== Saccharomyces cerevisiae Seventh homolog of septin 1 (SHS1) [Q07657] ==

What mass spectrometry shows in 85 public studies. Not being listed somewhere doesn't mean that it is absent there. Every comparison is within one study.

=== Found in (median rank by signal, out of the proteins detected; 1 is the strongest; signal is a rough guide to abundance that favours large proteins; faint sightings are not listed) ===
- cultured cells; no. 1000 of 3200 (74 studies, middle half 820 to 1200)
- colonies; no. 1100 of 2500 (1 study)
- meiotic cells; no. 1500 of 2600 (1 study)

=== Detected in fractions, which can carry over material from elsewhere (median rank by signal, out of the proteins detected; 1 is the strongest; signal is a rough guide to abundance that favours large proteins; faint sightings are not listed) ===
- cultured cells, crude membranes; no. 390 of 3500 (1 study)
- cultured cells, vacuoles; no. 480 of 2100 (1 study)
- cultured cells, mitochondria; no. 700 of 3500 (2 studies, 370 to 1000)
- cultured cells, chromatin; no. 820 of 4300 (2 studies, 690 to 940)
- cultured cells, 6,000 g pellet; no. 850 of 4000 (1 study)
- cultured cells, nucleus; no. 820 of 3300 (1 study)
- cultured cells, 12,000 g pellet; no. 890 of 3600 (1 study)
- cultured cells, insoluble fraction; no. 940 of 3300 (1 study)
- cultured cells, 1,000 g pellet; no. 1100 of 3900 (1 study)

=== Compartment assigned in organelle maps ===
- plasma membrane; yeast cells

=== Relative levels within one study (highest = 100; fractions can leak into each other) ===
- fractions of cultured cells: crude membranes 100, whole 59, ER membranes, Rtn1 immunoisolation 38, carbonate-washed membranes 34
- fractions of cultured cells: 30 kDa filter retentate 100, 50 kDa filter retentate 58, 100 kDa filter retentate 33
- fractions of cultured cells: 6,000 g pellet 100, 3,000 g pellet 77, 1,000 g pellet 76, 12,000 g pellet 75, down to cytosol 19

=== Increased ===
- Saccharomyces cerevisiae chemostat cultures at dilution rate 0.2 per hour; nitrogen limitation (C/N 50) vs carbon limitation: 1.5× (n=2)
- Saccharomyces cerevisiae cells; 42 °C for 60 min vs 25 °C, Hsf1-depleted Msn2/4-deleted cells: 1.6× (n=3)
- Saccharomyces cerevisiae cells; 37 °C for 60 min vs 25 °C, Hsf1-depleted Msn2/4-deleted cells: 2.1× (n=3)
- Saccharomyces cerevisiae cells; Hsf1 depletion with Msn2/Msn4 deletion vs wild type, at 37 °C for 60 min: 1.5× (n=3)
- Saccharomyces cerevisiae anchor-away strain cells; 42 °C for 30 min vs 25 °C, control strain: 2× (n=3)
- Saccharomyces cerevisiae anchor-away strain cells; 42 °C for 30 min vs 25 °C, Hsf1-depleted Msn2/4-deleted cells: 2.1× (n=3)

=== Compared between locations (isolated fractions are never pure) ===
- high-speed sedimentation fractions of cross-linked lysate of Saccharomyces cerevisiae cells expressing Myc-tagged Tpk3; pellet vs supernatant fraction, unstressed: 2.7× higher (n=3)
- Saccharomyces cerevisiae cells expressing Elo3 bait grown in SCD complete medium; Elo3-isolated ER membranes vs whole cell lysate: 1.3× lower (n=3)

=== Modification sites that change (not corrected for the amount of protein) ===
- S359 phosphorylation (Q07657): Saccharomyces cerevisiae BY4741 cells; starvation vs exponential growth: 4.8× lower (n=2)
- S374 phosphorylation (Q07657): Saccharomyces cerevisiae BY4741 cells; starvation vs exponential growth: 2.5× lower (n=2)
- S416 phosphorylation (Q07657): Saccharomyces cerevisiae BY4741 cells; starvation vs exponential growth: 17× lower (n=2)
- S441 phosphorylation (Q07657): Saccharomyces cerevisiae BY4741 cells; starvation vs exponential growth: quantified only in Exponential (n=2)
- S447 phosphorylation (Q07657): W303 Saccharomyces cerevisiae cells synchronized in G1 with alpha factor and released; nocodazole mitotic arrest (90 min) vs early S-phase (30 min) after release from G1: 1.4× lower (n=3)
- S447 phosphorylation (Q07657): Saccharomyces cerevisiae cells grown in SD medium; 8 days of starvation vs exponential growth, both untreated: 6× lower (n=3)
- S447 phosphorylation (Q07657): Saccharomyces cerevisiae cells grown in SD medium; heat shock vs exponential growth, both untreated: 2.4× lower (n=3)
- S460 phosphorylation (Q07657): Saccharomyces cerevisiae cells grown in synthetic dextrose complete medium; rim15 deletion vs wild type, both treated with rapamycin for 1 h: 3.5× lower (n=3)
- S460 phosphorylation (Q07657): Saccharomyces cerevisiae BY4741 cells; starvation vs exponential growth: 11× lower (n=2)
- S486 phosphorylation (Q07657): Saccharomyces cerevisiae wild-type cells grown in synthetic dextrose complete medium; nitrogen starvation vs exponential growth, wild type: 2.1× lower (n=6)
- S521 phosphorylation (Q07657): Saccharomyces cerevisiae wild-type cells grown in synthetic dextrose complete medium; nitrogen starvation vs exponential growth, wild type: 1.5× lower (n=6)
- S529 phosphorylation (Q07657): Saccharomyces cerevisiae wild-type cells grown in synthetic dextrose complete medium; nitrogen starvation vs exponential growth, wild type: 1.6× lower (n=6)
- S545 phosphorylation (Q07657): Saccharomyces cerevisiae cells grown in SD medium; 8 days of starvation vs exponential growth, both untreated: 8.2× lower (n=3)
- S545 phosphorylation (Q07657): Saccharomyces cerevisiae BY4741 cells; starvation vs exponential growth: 2.1× lower (n=2)
- S548 phosphorylation (Q07657): Saccharomyces cerevisiae cells grown in SD medium; 8 days of starvation vs exponential growth, both untreated: 5.5× lower (n=3)
- S58 phosphorylation (Q07657): Saccharomyces cerevisiae wild-type cells grown in synthetic dextrose complete medium; nitrogen starvation vs exponential growth, wild type: 1.9× lower (n=6)
- T3 phosphorylation (Q07657): Saccharomyces cerevisiae cells grown in synthetic dextrose complete medium; rapamycin for 1 h vs untreated, in npr1 deletion cells: 1.5× lower (n=3)
- T351 phosphorylation (Q07657): Saccharomyces cerevisiae wild-type cells grown in synthetic dextrose complete medium; nitrogen starvation vs exponential growth, wild type: 1.5× lower (n=6)
- T530 phosphorylation (Q07657): Saccharomyces cerevisiae wild-type cells grown in synthetic dextrose complete medium; nitrogen starvation vs exponential growth, wild type: 1.6× lower (n=6)
- T539 phosphorylation (Q07657): Saccharomyces cerevisiae wild-type cells grown in synthetic dextrose complete medium; nitrogen starvation vs exponential growth, wild type: 2.4× lower (n=6)
- T539 phosphorylation (Q07657): Saccharomyces cerevisiae BY4741 cells; starvation vs exponential growth: 2.2× higher (n=2)
- T6 phosphorylation (Q07657): Saccharomyces cerevisiae wild-type cells grown in synthetic dextrose complete medium; nitrogen starvation vs exponential growth, wild type: 3.4× lower (n=6)